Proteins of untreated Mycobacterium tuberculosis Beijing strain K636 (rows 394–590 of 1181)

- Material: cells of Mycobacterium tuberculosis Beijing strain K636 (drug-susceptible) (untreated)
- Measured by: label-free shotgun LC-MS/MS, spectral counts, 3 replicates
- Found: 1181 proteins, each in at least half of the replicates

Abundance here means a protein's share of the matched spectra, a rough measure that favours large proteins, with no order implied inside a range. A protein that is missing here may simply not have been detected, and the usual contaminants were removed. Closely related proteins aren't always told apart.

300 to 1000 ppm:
- Probable acetyl-/propionyl-coenzyme A carboxylase alpha chain (alpha subunit) AccA2: biotin carboxylase + biotin carboxyl carrier protein (BCCP) (accA2)
- Adenylate kinase (adk)
- Adenosine kinase (adoK)
- Alanine racemase (alr)
- Acetylglutamate kinase (argB)
- N-acetyl-gamma-glutamyl-phosphate reductase (argC)
- Acetylornithine aminotransferase (argD)
- Argininosuccinate lyase (argH)
- Arginine--tRNA ligase (argS)
- 3-phosphoshikimate 1-carboxyvinyltransferase (aroA)
- Alanine aminotransferase (aspC)
- Aspartate--tRNA(Asp/Asn) ligase (aspS)
- ATPase BagB (bagB)
- Bacterioferritin BfrA (bfr)
- Carboxylic acid reductase (car)
- Possible oxidoreductase (CCP42766)
- Probable oxidoreductase (CCP42791)
- Probable transcriptional regulatory protein (possibly TetR-family) (CCP42869)
- Possible oxidoreductase (CCP42887)
- Double hotdog hydratase (CCP42944)
- Putative conserved ATPase (CCP43166)
- Probable transcriptional regulatory protein (possibly ArsR-family) (CCP43314)
- Putative ferredoxin reductase (CCP43431)
- Transcriptional regulatory protein (CCP43566)
- Possible dioxygenase (CCP43661)
- Conserved protein (CCP43673)
- Conserved hypothetical protein (CCP43725)
- Conserved protein (CCP43807)
- Probable GTP binding protein (CCP43865)
- Conserved protein (CCP43947)
- Probable short-chain type dehydrogenase/reductase (CCP44001)
- Probable conserved ATP-binding protein ABC transporter (CCP44222)
- Possible ketoacyl reductase (CCP44308)
- Probable nonspecific lipid-transfer protein (CCP44391)
- Probable reductase (CCP44635)
- Conserved protein (CCP44637)
- Conserved hypothetical protein (CCP44649)
- Conserved protein (CCP44686)
- Conserved hypothetical protein (CCP44797)
- Conserved protein (CCP44916)
- Conserved alanine and leucine rich protein (CCP45512)
- Possible conserved transmembrane alanine and glycine rich protein (CCP45519)
- Conserved alanine and arginine rich protein (CCP45529)
- Probable monooxygenase (CCP45858)
- Probable transcriptional regulatory protein (probably AsnC-family) (CCP45859)
- Possible transcriptional regulatory protein (probably TetR-family) (CCP45867)
- Conserved protein (CCP45909)
- Conserved protein (CCP46075)
- Probable transmembrane carbonic anhydrase (carbonate dehydratase) (carbonic dehydratase) (CCP46092)
- Conserved protein (CCP46130)
- Probable transposase fusion protein (CCP46148)
- Unknown protein (CCP46341)
- Conserved hypothetical protein (CCP46474)
- Conserved protein (CCP46507)
- Possible acyltransferase (CCP46645)
- ATP-dependent Clp protease proteolytic subunit 2 (clpP2)
- ATP-dependent Clp protease ATP-binding subunit ClpX (clpX)
- Probable cold shock-like protein B CspB (cspB)
- O-acetylserine sulfhydrylase (cysK1)
- D-alanine--D-alanine ligase (ddl)
- Thymidine phosphorylase (deoA)
- Deoxyguanosinetriphosphate triphosphohydrolase-like protein (dgt)
- Haloalkane dehalogenase 3 (dhaA)
- Haloalkane dehalogenase 2 (dhmA2)
- DNA integrity scanning protein DisA (disA)
- ESX-5 secretion system protein EccC5 (eccC5)
- Probable enoyl-CoA hydratase EchA1 (enoyl hydrase) (unsaturated acyl-CoA hydratase) (crotonase) (echA1)
- Probable enoyl-CoA hydratase EchA11 (enoyl hydrase) (unsaturated acyl-CoA hydratase) (crotonase) (echA11)
- Probable enoyl-CoA hydratase EchA16 (enoyl hydrase) (unsaturated acyl-CoA hydratase) (crotonase) (echA16)
- enoyl-CoA hydratase EchA2 (enoyl hydrase) (unsaturated acyl-CoA hydratase) (crotonase) (echA2)
- Probable enoyl-CoA hydratase EchA5 (enoyl hydrase) (unsaturated acyl-CoA hydratase) (crotonase) (echA5)
- N-acetyltransferase Eis (eis)
- Probable oxidoreductase EphD (ephD)
- Epoxide hydrolase EphG (ephG)
- ESX-1 secretion-associated protein EspG1 (espG1)
- ESX-5 secretion-associated protein EspG5 (espG5)
- Nucleoid-associated protein EspR (espR)
- ESAT-6-like protein EsxB (esxB)
- Steroid 3-ketoacyl-CoA thiolase FadA6 (fadA6)
- Possible oxidoreductase FadB5 (fadB5)
- Putative fatty-acid--CoA ligase FadD21 (fadD21)
- 4-hydroxyphenylalkanoate adenylyltransferase (fadD29)
- Probable fatty-acid-CoA ligase FadD36 (fatty-acid-CoA synthetase) (fatty-acid-CoA synthase) (fadD36)
- Probable fatty-acid-CoA ligase FadD7 (fatty-acid-CoA synthetase) (fatty-acid-CoA synthase) (fadD7)
- Probable acyl-CoA dehydrogenase FadE1 (fadE1)
- Possible acyl-CoA dehydrogenase FadE16 (fadE16)
- Probable acyl-CoA dehydrogenase FadE23 (fadE23)
- Probable acyl-CoA dehydrogenase FadE24 (fadE24)
- Probable acyl-CoA dehydrogenase FadE8 (fadE8)
- Diacylglycerol acyltransferase/mycolyltransferase Ag85B (fbpB)
- Cell division protein FtsZ (ftsZ)
- Putative succinate-semialdehyde dehydrogenase [NADP(+)] 2 (gabD2)
- UDP-glucose 4-epimerase (galE1)
- Glutamyl-tRNA(Gln) amidotransferase subunit A (gatA)
- Galactofuranosyltransferase GlfT2 (glfT2)
- Alpha-1,4-glucan:maltose-1-phosphate maltosyltransferase (glgE)
- Glycogen operon protein GlgX homolog (glgX)
- Phosphoglucosamine mutase (glmM)
- Bifunctional glutamine synthetase adenylyltransferase/adenylyl-removing enzyme (glnE)
- Probable 6-phosphogluconate dehydrogenase Gnd1 (gnd1)
- Probable 6-phosphogluconate dehydrogenase,decarboxylating Gnd2 (gnd2)
- Protein GrpE (grpE)
- Heparin-binding hemagglutinin (hbhA)
- Histidinol-phosphatase (hisN)
- Histidine--tRNA ligase (hisS)
- 4,5:9,10-diseco-3-hydroxy-5,9,17-trioxoandrosta-1(10),2-diene-4-oate hydrolase (hsaD)
- Heat shock protein Hsp (heat-stress-induced ribosome-binding protein A) (hsp)
- 3-hydroxyacyl-thioester dehydratase X (htdX)
- DNA-binding protein HupB (hupB)
- L-threonine dehydratase biosynthetic IlvA (ilvA)
- Translation initiation factor IF-3 (infC)
- 3-isopropylmalate dehydratase small subunit (leuD)
- Putative phthiocerol dimycocerosate transporter LppX (lppX)
- Diaminopimelate decarboxylase (lysA)
- Probable mannose-6-phosphate isomerase ManA (phosphomannose isomerase) (phosphomannoisomerase) (PMI) (phosphohexoisomerase) (phosphohexomutase) (manA)
- Putative isochorismate synthase MenF (menF)
- Methionine synthase (metH)
- Probable ribonucleotide transport ATP-binding protein mkl (mkl)
- Probable MoaD-MoaE fusion protein MoaX (moaX)
- Iron-sulfur cluster carrier protein (mrp)
- L-cysteine:1D-myo-inositol 2-amino-2-deoxy-alpha-D-glucopyranoside ligase (mshC)
- UDP-N-acetylmuramoyl-L-alanyl-D-glutamate--2,6-diaminopimelate ligase (murE)
- UDP-N-acetylmuramoyl-tripeptide--D-alanyl-D-alanine ligase (murF)
- Nicotinate-nucleotide pyrophosphorylase [carboxylating] (nadC)
- R2-like ligand binding oxidase (nrdB)
- Transcription termination/antitermination protein NusA (nusA)
- Pup--protein ligase (pafA)
- Pantothenate synthetase (panC)
- Probable chromosome-partitioning protein ParB (parB)
- Probable poly(A) polymerase PcnA (polynucleotide adenylyltransferase) (NTP polymerase) (RNA adenylating enzyme) (poly(A) polymerase) (pcnA)
- Sensor histidine kinase PdtaS (pdtaS)
- Pyridoxine 5'-phosphate oxidase (pdxH)
- 6-phosphogluconolactonase (pgl)
- Prephenate dehydratase (pheA)
- Possible two component system response transcriptional positive regulator PhoP (phoP)
- Putative inactive phenolphthiocerol synthesis polyketide synthase type I Pks15 (pks15)
- Putative ligase Rv1013 (pks16)
- NAD kinase (ppnK)
- Phenolphthiocerol/phthiocerol polyketide synthase subunit A (ppsA)
- Phenolphthiocerol/phthiocerol polyketide synthase subunit B (ppsB)
- Phenolphthiocerol/phthiocerol polyketide synthase subunit D (ppsD)
- Proteasome subunit beta (prcB)
- Pyrroline-5-carboxylate reductase (proC)
- Probable protease II PtrBb (ptrBb)
- Phosphoribosylamine--glycine ligase (purD)
- Phosphoribosylformylglycinamidine synthase subunit PurQ (purQ)
- purT
- CTP synthase (pyrG)
- Sensory transduction protein RegX3 (regX3)
- Glucose-1-phosphate thymidylyltransferase (rmlA)
- Ribonuclease PH (rph)
- Large ribosomal subunit protein bL9 (rplI)
- Large ribosomal subunit protein uL10 (rplJ)
- Large ribosomal subunit protein uL16 (rplP)
- Large ribosomal subunit protein bL19 (rplS)
- Large ribosomal subunit protein bL25 (rplY)
- Small ribosomal subunit protein uS11 (rpsK)
- Small ribosomal subunit protein uS13 (rpsM)
- Small ribosomal subunit protein uS15 (rpsO)
- Catechol O-methyltransferase (Rv0187)
- Hydrolase Rv0480c (Rv0480c)
- Uncharacterized oxidoreductase Rv0484c (Rv0484c)
- Nucleotide-binding protein Rv0566c (Rv0566c)
- Putative phosphoribosyl transferase Rv0571c (Rv0571c)
- Uncharacterized protein Rv0647c (Rv0647c)
- Uncharacterized oxidoreductase Rv0769 (Rv0769)
- Uncharacterized protein Rv0968 (Rv0968)
- 3 beta-hydroxysteroid dehydrogenase/Delta 5-->4-isomerase (Rv1106c)
- Uncharacterized protein Rv1109c (Rv1109c)
- Uncharacterized oxidoreductase Rv1144 (Rv1144)
- F420H(2)-dependent quinone reductase Rv1261c (Rv1261c)
- Uncharacterized protein Rv1360 (Rv1360)
- Iron-sulfur cluster assembly SufBD family protein Rv1462 (Rv1462)
- Uncharacterized protein Rv1507c (Rv1507c)
- F420H(2)-dependent quinone reductase Rv1558 (Rv1558)
- Universal stress protein Rv1636 (Rv1636)
- NADH dehydrogenase-like protein Rv1812c (Rv1812c)
- Uncharacterized protein Rv2067c (Rv2067c)
- F420H(2)-dependent biliverdin reductase (Rv2074)
- Uncharacterized protein Rv2411c (Rv2411c)
- Probable transcriptional regulatory protein Rv2603c (Rv2603c)
- Universal stress protein Rv2624c (Rv2624c)
- Beta-phosphoglucomutase (Rv3400)
- Uncharacterized protein Rv3633 (Rv3633)
- Aspartate aminotransferase (Rv3722c)
- Probable succinate dehydrogenase (flavoprotein subunit) SdhA (succinic dehydrogenase) (fumarate reductase) (fumarate dehydrogenase) (fumaric hydrogenase) (sdhA)
- RNA polymerase sigma factor SigA (sigA)
- Superoxide dismutase [Cu-Zn] (sodC)
- Probable soluble pyridine nucleotide transhydrogenase (sthA)
- Probable acyl-CoA thioesterase II TesB2 (TEII) (tesB2)
- Probable diacyglycerol O-acyltransferase tgs1 (tgs1)
- Indole-3-glycerol phosphate synthase (trpC)
- Anthranilate phosphoribosyltransferase (trpD)
- Tyrosine--tRNA ligase (tyrS)
- Cell wall synthesis protein Wag31 (wag31)
- N-acetylglucosaminyl-diphospho-decaprenol L-rhamnosyltransferase (wbbL)
- Probable cell division protein WhiA (whiA)